# dph-5 (diphthine methyl ester synthase) in Caenorhabditis elegans

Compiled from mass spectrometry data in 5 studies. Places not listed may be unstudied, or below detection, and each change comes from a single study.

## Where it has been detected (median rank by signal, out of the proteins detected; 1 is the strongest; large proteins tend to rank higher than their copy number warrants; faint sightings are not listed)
• whole animal: no. 2100 of 5000 (3 studies, 1900 to 2600)
• gonad: no. 1800 of 2700 (1 study)
• whole organism: no. 3000 of 5300 (1 study)